## Pseudomonas putida hslU ATP-dependent protease ATPase subunit HslU

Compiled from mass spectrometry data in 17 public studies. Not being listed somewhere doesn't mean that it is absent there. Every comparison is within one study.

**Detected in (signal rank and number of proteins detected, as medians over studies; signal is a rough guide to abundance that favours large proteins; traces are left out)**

  cultured cells — no. 190 of 2000 (16 studies, middle half 150 to 230)

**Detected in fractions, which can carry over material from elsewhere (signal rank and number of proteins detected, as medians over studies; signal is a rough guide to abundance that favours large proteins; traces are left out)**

  cultured cells, membranes — no. 280 of 2400 (1 study)

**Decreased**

  engineered Pseudomonas putida KT2440 strain 2162 cells | gacA deletion vs parent strain | 1.6× (n=4)
  Pseudomonas putida KT2440 cells in early exponential growth | 0.2 mM NaF vs no NaF in crcB deletion | 1.6× (n=3)